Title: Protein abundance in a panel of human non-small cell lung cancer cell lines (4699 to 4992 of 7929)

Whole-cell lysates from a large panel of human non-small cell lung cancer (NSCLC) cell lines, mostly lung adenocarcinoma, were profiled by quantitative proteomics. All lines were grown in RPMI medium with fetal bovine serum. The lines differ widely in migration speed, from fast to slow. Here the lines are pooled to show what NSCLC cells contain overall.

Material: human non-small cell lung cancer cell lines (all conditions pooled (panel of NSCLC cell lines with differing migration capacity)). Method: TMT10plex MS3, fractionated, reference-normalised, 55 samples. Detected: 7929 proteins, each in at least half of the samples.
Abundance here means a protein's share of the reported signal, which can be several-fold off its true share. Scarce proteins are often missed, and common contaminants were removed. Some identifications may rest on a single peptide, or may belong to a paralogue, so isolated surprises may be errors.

symbol	accession	protein	share (ppm)	seen_in
ARFIP2	P53365	Arfaptin-2	11	55/55
WDR6	Q9NNW5	tRNA (34-2'-O)-methyltransferase regulator WDR6	11	55/55
TCF12	Q99081	Transcription factor 12	11	55/55
COX15	Q7KZN9	Heme A synthase COX15	11	47/55
YEATS4	O95619	YEATS domain-containing protein 4	11	55/55
PLEKHA1	Q9HB21	Pleckstrin homology domain-containing family A member 1	11	55/55
UQCC1	Q9NVA1	Ubiquinol-cytochrome c reductase complex assembly factor 1	11	55/55
PLEKHG3	A1L390	Pleckstrin homology domain-containing family G member 3	11	55/55
MRPL52	Q86TS9	Large ribosomal subunit protein mL52	11	55/55
C1orf50	Q9BV19	Uncharacterized protein C1orf50	11	55/55
IFT81	Q8WYA0	Intraflagellar transport protein 81 homolog	11	55/55
DNAJB2	P25686	DnaJ homolog subfamily B member 2	11	55/55
CARNMT1	Q8N4J0	Carnosine N-methyltransferase	11	55/55
CXADR	P78310	Coxsackievirus and adenovirus receptor	11	55/55
FTSJ1	Q9UET6	tRNA (cytidine(32)/guanosine(34)-2'-O)-methyltransferase	11	55/55
MYL9	P24844	Myosin regulatory light polypeptide 9	11	53/55
ADGRG1	Q9Y653	Adhesion G-protein coupled receptor G1	11	54/55
MRPS11	P82912	Small ribosomal subunit protein uS11m	11	55/55
CDC16	Q13042	Cell division cycle protein 16 homolog	11	55/55
FBXO7	Q9Y3I1	F-box only protein 7	11	55/55
SLC18A2	Q05940	Synaptic vesicular amine transporter	11	55/55
ABLIM3	O94929	Actin-binding LIM protein 3	11	55/55
SGF29	Q96ES7	SAGA-associated factor 29	11	55/55
KIF16B	Q96L93	Kinesin-like protein KIF16B	11	55/55
ACTR8	Q9H981	Actin-related protein 8	11	55/55
ELP5	Q8TE02	Elongator complex protein 5	10	39/55
ATAT1	Q5SQI0	Alpha-tubulin N-acetyltransferase 1	10	55/55
ARL14EP	Q8N8R7	ARL14 effector protein	10	55/55
MTUS1	Q9ULD2	Microtubule-associated tumor suppressor 1	10	55/55
CCDC59	Q9P031	Thyroid transcription factor 1-associated protein 26	10	55/55
CHCHD5	Q9BSY4	Coiled-coil-helix-coiled-coil-helix domain-containing protein 5	10	55/55
KNL1	Q8NG31	Outer kinetochore KNL1 complex subunit KNL1	10	55/55
SHCBP1	Q8NEM2	SHC SH2 domain-binding protein 1	10	55/55
TMEM11	P17152	Transmembrane protein 11, mitochondrial	10	47/55
KDM5C	P41229	Lysine-specific demethylase 5C	10	55/55
FAM168A	Q92567	Protein FAM168A	10	55/55
AP4S1	Q9Y587	AP-4 complex subunit sigma-1	10	55/55
PIK3CA	P42336	Phosphatidylinositol 4,5-bisphosphate 3-kinase catalytic subunit alpha isoform	10	55/55
METTL15	A6NJ78	12S rRNA N(4)-cytidine methyltransferase METTL15	10	55/55
PITHD1	Q9GZP4	PITH domain-containing protein 1	10	47/55
IRF6	O14896	Interferon regulatory factor 6	10	55/55
KIF1C	O43896	Kinesin-like protein KIF1C	10	55/55
ITPKC	Q96DU7	Inositol-trisphosphate 3-kinase C	10	55/55
KATNAL1	Q9BW62	Katanin p60 ATPase-containing subunit A-like 1	10	46/55
RAB31	Q13636	Ras-related protein Rab-31	10	55/55
CDK8	P49336	Cyclin-dependent kinase 8	10	55/55
OFD1	O75665	Centriole and centriolar satellite protein OFD1	10	55/55
ZNF428	Q96B54	Zinc finger protein 428	10	55/55
PIK3CB	P42338	Phosphatidylinositol 4,5-bisphosphate 3-kinase catalytic subunit beta isoform	10	55/55
EOGT	Q5NDL2	EGF domain-specific O-linked N-acetylglucosamine transferase	10	55/55
PARS2	Q7L3T8	Probable proline--tRNA ligase, mitochondrial	10	55/55
EDIL3	O43854	EGF-like repeat and discoidin I-like domain-containing protein 3	10	40/55
AP3S2	P59780	AP-3 complex subunit sigma-2	10	55/55
B3GLCT	Q6Y288	Beta-1,3-glucosyltransferase	10	55/55
NDUFA13	Q9P0J0	NADH dehydrogenase [ubiquinone] 1 alpha subcomplex subunit 13	10	55/55
CHTF8	P0CG13	Chromosome transmission fidelity protein 8 homolog	10	55/55
RWDD4	Q6NW29	RWD domain-containing protein 4	10	55/55
HDAC7	Q8WUI4	Histone deacetylase 7	10	55/55
XPO4	Q9C0E2	Exportin-4	10	55/55
ELMO3	Q96BJ8	Engulfment and cell motility protein 3	10	55/55
SNIP1	Q8TAD8	Smad nuclear-interacting protein 1	10	55/55
SERPINE1	P05121	Plasminogen activator inhibitor 1	10	55/55
NACC2	Q96BF6	Nucleus accumbens-associated protein 2	10	55/55
KCTD3	Q9Y597	BTB/POZ domain-containing protein KCTD3	10	55/55
NUDT3	O95989	Diphosphoinositol polyphosphate phosphohydrolase 1	10	55/55
ZNF593	O00488	Zinc finger protein 593	10	55/55
KBTBD2	Q8IY47	Kelch repeat and BTB domain-containing protein 2	10	55/55
MTA3	Q9BTC8	Metastasis-associated protein MTA3	10	55/55
ATP5MK	Q96IX5	ATP synthase F(0) complex subunit k, mitochondrial	10	55/55
ALG1	Q9BT22	Chitobiosyldiphosphodolichol beta-mannosyltransferase	10	55/55
GAN	Q9H2C0	Gigaxonin	10	55/55
PARD6B	Q9BYG5	Partitioning defective 6 homolog beta	10	47/55
DDHD2	O94830	Triacylglycerol hydrolase DDHD2	10	55/55
CDC42EP2	O14613	Cdc42 effector protein 2	10	54/55
MAFF	Q9ULX9	Transcription factor MafF	10	55/55
CEP350	Q5VT06	Centrosome-associated protein 350	10	55/55
SMURF2	Q9HAU4	E3 ubiquitin-protein ligase SMURF2	10	55/55
CHTF18	Q8WVB6	Chromosome transmission fidelity protein 18 homolog	10	55/55
NAA20	P61599	N-alpha-acetyltransferase 20	10	55/55
GINS2	Q9Y248	DNA replication complex GINS protein PSF2	10	55/55
SDHAF2	Q9NX18	Succinate dehydrogenase assembly factor 2, mitochondrial	10	55/55
HSPA12A	O43301	Heat shock 70 kDa protein 12A	10	55/55
RCL1	Q9Y2P8	RNA 3'-terminal phosphate cyclase-like protein	10	55/55
GDAP2	Q9NXN4	Ganglioside-induced differentiation-associated protein 2	10	55/55
KHDRBS3	O75525	KH domain-containing, RNA-binding, signal transduction-associated protein 3	10	54/55
SYNJ2BP	P57105	Synaptojanin-2-binding protein	10	55/55
CHGB	P05060	Secretogranin-1	10	39/55
BLOC1S3	Q6QNY0	Biogenesis of lysosome-related organelles complex 1 subunit 3	10	55/55
APBB2	Q92870	Amyloid beta precursor protein binding family B member 2	10	55/55
RC3H1	Q5TC82	Roquin-1	10	55/55
RAB35	Q15286	Ras-related protein Rab-35	10	55/55
FCF1	Q9Y324	rRNA-processing protein FCF1 homolog	10	55/55
GATD1	Q8NB37	Glutamine amidotransferase-like class 1 domain-containing protein 1	10	55/55
PACS2	Q86VP3	Phosphofurin acidic cluster sorting protein 2	10	55/55
MTFR1L	Q9H019	Mitochondrial fission regulator 1-like	10	55/55
SECISBP2	Q96T21	Selenocysteine insertion sequence-binding protein 2	10	55/55
COL18A1	P39060	Collagen alpha-1(XVIII) chain	10	55/55
BRCA1	P38398	Breast cancer type 1 susceptibility protein	10	55/55
CDH3	P22223	Cadherin-3	10	47/55
PIK3C2B	O00750	Phosphatidylinositol 4-phosphate 3-kinase C2 domain-containing subunit beta	9.9	55/55
TRMT112	Q9UI30	Multifunctional methyltransferase subunit TRM112-like protein	9.9	47/55
HSCB	Q8IWL3	Iron-sulfur cluster co-chaperone protein HscB	9.9	55/55
CRLF3	Q8IUI8	Cytokine receptor-like factor 3	9.9	55/55
SP1	P08047	Transcription factor Sp1	9.9	55/55
SNX29	Q8TEQ0	Sorting nexin-29	9.9	55/55
ZNHIT6	Q9NWK9	Box C/D snoRNA protein 1	9.9	55/55
TCP11L1	Q9NUJ3	T-complex protein 11-like protein 1	9.9	55/55
PSMC3IP	Q9P2W1	Homologous-pairing protein 2 homolog	9.9	55/55
NCAPH2	Q6IBW4	Condensin-2 complex subunit H2	9.8	55/55
NFKBIA	P25963	NF-kappa-B inhibitor alpha	9.8	55/55
TNRC6A	Q8NDV7	Trinucleotide repeat-containing gene 6A protein	9.8	55/55
DENND1A	Q8TEH3	DENN domain-containing protein 1A	9.8	55/55
ELF1	P32519	ETS-related transcription factor Elf-1	9.8	55/55
C3	P01024	Complement C3	9.8	55/55
PCLAF	Q15004	PCNA-associated factor	9.8	55/55
GPAM	Q9HCL2	Glycerol-3-phosphate acyltransferase 1, mitochondrial	9.8	55/55
PIBF1	Q8WXW3	Progesterone-induced-blocking factor 1	9.8	55/55
LAGE3	Q14657	EKC/KEOPS complex subunit LAGE3	9.8	55/55
WRN	Q14191	Bifunctional 3'-5' exonuclease/ATP-dependent helicase WRN	9.8	55/55
TRIM5	Q9C035	Tripartite motif-containing protein 5	9.8	55/55
D2HGDH	Q8N465	D-2-hydroxyglutarate dehydrogenase, mitochondrial	9.8	55/55
RIOK1	Q9BRS2	Serine/threonine-protein kinase RIO1	9.8	55/55
FASTKD2	Q9NYY8	FAST kinase domain-containing protein 2, mitochondrial	9.8	55/55
RERE	Q9P2R6	Arginine-glutamic acid dipeptide repeats protein	9.8	55/55
THTPA	Q9BU02	Thiamine-triphosphatase	9.7	55/55
PTTG1	O95997	Securin	9.7	54/55
EPB41L5	Q9HCM4	Band 4.1-like protein 5	9.7	55/55
WDR7	Q9Y4E6	WD repeat-containing protein 7	9.7	55/55
ATAD2B	Q9ULI0	ATPase family AAA domain-containing protein 2B	9.7	55/55
PLCG2	P16885	1-phosphatidylinositol 4,5-bisphosphate phosphodiesterase gamma-2	9.7	55/55
UTP23	Q9BRU9	rRNA-processing protein UTP23 homolog	9.7	55/55
ARL6IP4	Q66PJ3	ADP-ribosylation factor-like protein 6-interacting protein 4	9.7	55/55
STAP2	Q9UGK3	Signal-transducing adaptor protein 2	9.7	55/55
GCHFR	P30047	GTP cyclohydrolase 1 feedback regulatory protein	9.7	46/55
NPM3	O75607	Nucleoplasmin-3	9.7	55/55
ORC6	Q9Y5N6	Origin recognition complex subunit 6	9.7	55/55
TUBA4A	P68366	Tubulin alpha-4A chain	9.6	55/55
POLD4	Q9HCU8	DNA polymerase delta subunit 4	9.6	55/55
Mgu	P10746	Uroporphyrinogen-III synthase	9.6	55/55
OSBPL8	Q9BZF1	Oxysterol-binding protein-related protein 8	9.6	55/55
CHM	P24386	Rab proteins geranylgeranyltransferase component A 1	9.6	55/55
SENP3	Q9H4L4	Sentrin-specific protease 3	9.6	55/55
F8A1	P23610	40-kDa huntingtin-associated protein	9.6	55/55
HPS3	Q969F9	BLOC-2 complex member HPS3	9.6	55/55
ARHGEF10	O15013	Rho guanine nucleotide exchange factor 10	9.6	55/55
PARP10	Q53GL7	Protein mono-ADP-ribosyltransferase PARP10	9.6	55/55
EXPH5	Q8NEV8	Exophilin-5	9.6	55/55
PTPMT1	Q8WUK0	Phosphatidylglycerophosphatase and protein-tyrosine phosphatase 1	9.6	55/55
GINS1	Q14691	DNA replication complex GINS protein PSF1	9.6	55/55
RINT1	Q6NUQ1	RAD50-interacting protein 1	9.6	55/55
SUDS3	Q9H7L9	Sin3 histone deacetylase corepressor complex component SDS3	9.6	55/55
EPN2	O95208	Epsin-2	9.5	55/55
RGP1	Q92546	RAB6A-GEF complex partner protein 2	9.5	55/55
KDM3A	Q9Y4C1	Lysine-specific demethylase 3A	9.5	55/55
CNOT6	Q9ULM6	CCR4-NOT transcription complex subunit 6	9.5	55/55
CAMSAP1	Q5T5Y3	Calmodulin-regulated spectrin-associated protein 1	9.5	55/55
BOLA1	Q9Y3E2	BolA-like protein 1	9.5	55/55
BUD23	O43709	18S rRNA (guanine-N(7))-methyltransferase	9.5	55/55
GLCCI1	Q86VQ1	Glucocorticoid-induced transcript 1 protein	9.5	55/55
SYNJ1	O43426	Synaptojanin-1	9.5	48/55
ANAPC10	Q9UM13	Anaphase-promoting complex subunit 10	9.5	55/55
SLC12A9	Q9BXP2	Solute carrier family 12 member 9	9.5	55/55
IFT25	Q9Y547	Intraflagellar transport protein 25 homolog	9.5	55/55
MRPL34	Q9BQ48	Large ribosomal subunit protein bL34m	9.5	55/55
SURF4	O15260	Surfeit locus protein 4	9.5	55/55
ALPG	P10696	Alkaline phosphatase, germ cell type	9.5	54/55
YEATS2	Q9ULM3	YEATS domain-containing protein 2	9.5	55/55
SEMA4B	Q9NPR2	Semaphorin-4B	9.5	55/55
EXOSC5	Q9NQT4	Exosome complex component RRP46	9.5	55/55
SH2B1	Q9NRF2	SH2B adapter protein 1	9.4	55/55
HLA-C	P10321	HLA class I histocompatibility antigen, C alpha chain	9.4	55/55
CETN3	O15182	Centrin-3	9.4	31/55
TRAF6	Q9Y4K3	TNF receptor-associated factor 6	9.4	55/55
FAM83G	A6ND36	Protein FAM83G	9.4	55/55
GNG10	P50151	Guanine nucleotide-binding protein G(I)/G(S)/G(O) subunit gamma-10	9.4	55/55
MLYCD	O95822	Malonyl-CoA decarboxylase, mitochondrial	9.4	55/55
TAF5L	O75529	TAF5-like RNA polymerase II p300/CBP-associated factor-associated factor 65 kDa subunit 5L	9.4	55/55
PHKG2	P15735	Phosphorylase b kinase gamma catalytic chain, liver/testis isoform	9.4	55/55
MRPS21	P82921	Small ribosomal subunit protein bS21m	9.4	55/55
CDKN2A	P42771	Cyclin-dependent kinase inhibitor 2A	9.4	55/55
ENPP4	Q9Y6X5	Bis(5'-adenosyl)-triphosphatase ENPP4	9.3	55/55
QSOX1	O00391	Sulfhydryl oxidase 1	9.3	55/55
CP	P00450	Ceruloplasmin	9.3	55/55
URGCP	Q8TCY9	Up-regulator of cell proliferation	9.2	55/55
TFE3	P19532	Transcription factor E3	9.2	55/55
RREB1	Q92766	Ras-responsive element-binding protein 1	9.2	55/55
RDH14	Q9HBH5	Retinol dehydrogenase 14	9.2	55/55
CHTOP	Q9Y3Y2	Chromatin target of PRMT1 protein	9.2	55/55
SLPI	P03973	Antileukoproteinase	9.2	53/55
ENO3	P13929	Beta-enolase	9.2	55/55
POLR2K	P53803	DNA-directed RNA polymerases I, II, and III subunit RPABC4	9.2	39/55
ATF2	P15336	Cyclic AMP-dependent transcription factor ATF-2	9.2	55/55
RAB4B	P61018	Ras-related protein Rab-4B	9.2	55/55
STARD7	Q9NQZ5	StAR-related lipid transfer protein 7, mitochondrial	9.2	55/55
TUFT1	Q9NNX1	Tuftelin	9.2	55/55
LCN2	P80188	Neutrophil gelatinase-associated lipocalin	9.2	55/55
LRRC14	Q15048	Leucine-rich repeat-containing protein 14	9.2	55/55
TPPP3	Q9BW30	Tubulin polymerization-promoting protein family member 3	9.2	55/55
GTSE1	Q9NYZ3	G2 and S phase-expressed protein 1	9.2	55/55
MTX3	Q5HYI7	Metaxin-3	9.2	55/55
ASAP2	O43150	Arf-GAP with SH3 domain, ANK repeat and PH domain-containing protein 2	9.1	55/55
CYB5A	P00167	Cytochrome b5	9.1	48/55
TRMT61A	Q96FX7	tRNA (adenine(58)-N(1))-methyltransferase catalytic subunit TRMT61A	9.1	55/55
MME	P08473	Neprilysin	9.1	55/55
P3H3	Q8IVL6	Prolyl 3-hydroxylase 3	9.1	55/55
TUT1	Q9H6E5	Speckle targeted PIP5K1A-regulated poly(A) polymerase	9.1	55/55
COA6	Q5JTJ3	Cytochrome c oxidase assembly factor 6 homolog	9.1	55/55
CIZ1	Q9ULV3	Cip1-interacting zinc finger protein	9.1	55/55
KMT2A	Q03164	Histone-lysine N-methyltransferase 2A	9.1	55/55
KIAA0319L	Q8IZA0	Dyslexia-associated protein KIAA0319-like protein	9.1	55/55
CLCN7	P51798	H(+)/Cl(-) exchange transporter 7	9.1	55/55
RAB13	P51153	Ras-related protein Rab-13	9.1	55/55
CLCN3	P51790	H(+)/Cl(-) exchange transporter 3	9.1	55/55
PHF1	O43189	PHD finger protein 1	9.1	55/55
PIKFYVE	Q9Y2I7	1-phosphatidylinositol 3-phosphate 5-kinase	9.1	55/55
SPRYD7	Q5W111	SPRY domain-containing protein 7	9	55/55
RMC1	Q96DM3	Regulator of MON1-CCZ1 complex	9	55/55
SOS1	Q07889	Son of sevenless homolog 1	9	55/55
CISD1	Q9NZ45	CDGSH iron-sulfur domain-containing protein 1	9	55/55
AGAP3	Q96P47	Arf-GAP with GTPase, ANK repeat and PH domain-containing protein 3	9	55/55
PREB	Q9HCU5	Guanine nucleotide-exchange factor SEC12	9	55/55
KAT2A	Q92830	Histone acetyltransferase KAT2A	9	55/55
SLC7A5	Q01650	Large neutral amino acids transporter small subunit 1	9	54/55
SCML2	Q9UQR0	Sex comb on midleg-like protein 2	9	55/55
ISG20L2	Q9H9L3	Interferon-stimulated 20 kDa exonuclease-like 2	9	48/55
ZYG11B	Q9C0D3	Protein zyg-11 homolog B	9	55/55
INTS8	Q75QN2	Integrator complex subunit 8	9	55/55
CAVIN3	Q969G5	Caveolae-associated protein 3	9	55/55
POLRMT	O00411	DNA-directed RNA polymerase, mitochondrial	9	55/55
MAP4K2	Q12851	Mitogen-activated protein kinase kinase kinase kinase 2	9	55/55
RPAIN	Q86UA6	RPA-interacting protein	9	55/55
CPM	P14384	Carboxypeptidase M	8.9	55/55
OBSL1	O75147	Obscurin-like protein 1	8.9	55/55
RMND5A	Q9H871	E3 ubiquitin-protein transferase RMND5A	8.9	55/55
PRORP	O15091	Mitochondrial ribonuclease P catalytic subunit	8.9	55/55
TK2	O00142	Thymidine kinase 2, mitochondrial	8.9	55/55
ASCC2	Q9H1I8	Activating signal cointegrator 1 complex subunit 2	8.9	55/55
DMAC2	Q9NW81	Distal membrane-arm assembly complex protein 2	8.9	55/55
YIPF5	Q969M3	Protein YIPF5	8.9	55/55
SREK1	Q8WXA9	Splicing regulatory glutamine/lysine-rich protein 1	8.9	55/55
RSBN1	Q5VWQ0	Lysine-specific demethylase 9	8.9	55/55
MRPL21	Q7Z2W9	Large ribosomal subunit protein bL21m	8.9	55/55
UBE2F	Q969M7	NEDD8-conjugating enzyme UBE2F	8.9	55/55
APAF1	O14727	Apoptotic protease-activating factor 1	8.8	55/55
IPO8	O15397	Importin-8	8.8	55/55
TRIT1	Q9H3H1	tRNA dimethylallyltransferase	8.8	55/55
ANO6	Q4KMQ2	Anoctamin-6	8.8	55/55
VPS13D	Q5THJ4	Intermembrane lipid transfer protein VPS13D	8.8	55/55
KSR1	Q8IVT5	Kinase suppressor of Ras 1	8.8	55/55
UQCR11	O14957	Cytochrome b-c1 complex subunit 10	8.8	55/55
TTPAL	Q9BTX7	Alpha-tocopherol transfer protein-like	8.8	55/55
ABITRAM	Q9NX38	Protein Abitram	8.8	55/55
AP3M2	P53677	AP-3 complex subunit mu-2	8.8	55/55
UBN1	Q9NPG3	Ubinuclein-1	8.8	55/55
TADA1	Q96BN2	Transcriptional adapter 1	8.8	47/55
FOSL2	P15408	Fos-related antigen 2	8.8	55/55
BSDC1	Q9NW68	BSD domain-containing protein 1	8.8	55/55
HMGN4	O00479	High mobility group nucleosome-binding domain-containing protein 4	8.8	55/55
CNOT7	Q9UIV1	CCR4-NOT transcription complex subunit 7	8.8	55/55
ZBTB10	Q96DT7	Zinc finger and BTB domain-containing protein 10	8.8	55/55
FAM83B	Q5T0W9	Protein FAM83B	8.8	55/55
ATG2B	Q96BY7	Autophagy-related protein 2 homolog B	8.8	47/55
EVI5	O60447	Ecotropic viral integration site 5 protein homolog	8.8	55/55
USP34	Q70CQ2	Ubiquitin carboxyl-terminal hydrolase 34	8.8	55/55
RAVER2	Q9HCJ3	Ribonucleoprotein PTB-binding 2	8.7	55/55
RRAGB	Q5VZM2	Ras-related GTP-binding protein B	8.7	47/55
FHIP1B	Q8N612	FHF complex subunit HOOK-interacting protein 1B	8.7	55/55
THEM4	Q5T1C6	Acyl-coenzyme A thioesterase THEM4	8.7	55/55
IQSEC2	Q5JU85	IQ motif and SEC7 domain-containing protein 2	8.7	55/55
BMP1	P13497	Bone morphogenetic protein 1	8.7	55/55
PDCL	Q13371	Phosducin-like protein	8.7	39/55
DIP2A	Q14689	Disco-interacting protein 2 homolog A	8.7	55/55
INTS2	Q9H0H0	Integrator complex subunit 2	8.7	55/55
SAV1	Q9H4B6	Protein salvador homolog 1	8.7	55/55
ELL	P55199	RNA polymerase II elongation factor ELL	8.7	55/55
HMG20A	Q9NP66	High mobility group protein 20A	8.7	55/55
TMED2	Q15363	Transmembrane emp24 domain-containing protein 2	8.7	55/55
UAP1L1	Q3KQV9	UDP-N-acetylhexosamine pyrophosphorylase-like protein 1	8.6	55/55
SEPSECS	Q9HD40	O-phosphoseryl-tRNA(Sec) selenium transferase	8.6	55/55
CYTH1	Q15438	Cytohesin-1	8.6	55/55
PHF8	Q9UPP1	Histone lysine demethylase PHF8	8.6	55/55
LTBP3	Q9NS15	Latent-transforming growth factor beta-binding protein 3	8.6	55/55
ATG13	O75143	Autophagy-related protein 13	8.6	55/55
ZNF213	O14771	Zinc finger protein 213	8.6	47/55
RPAP2	Q8IXW5	Putative RNA polymerase II subunit B1 CTD phosphatase RPAP2	8.6	55/55
POP4	O95707	Ribonuclease P protein subunit p29	8.6	55/55
ELF2	Q15723	ETS-related transcription factor Elf-2	8.6	55/55
VPS72	Q15906	Vacuolar protein sorting-associated protein 72 homolog	8.6	55/55
FAM169A	Q9Y6X4	Soluble lamin-associated protein of 75 kDa	8.6	55/55
GUF1	Q8N442	Translation factor GUF1, mitochondrial	8.6	55/55
RAPGEF6	Q8TEU7	Rap guanine nucleotide exchange factor 6	8.5	55/55
PHAX	Q9H814	Phosphorylated adapter RNA export protein	8.5	55/55
LENG9	Q96B70	Leukocyte receptor cluster member 9	8.5	55/55
RAB28	P51157	Ras-related protein Rab-28	8.5	55/55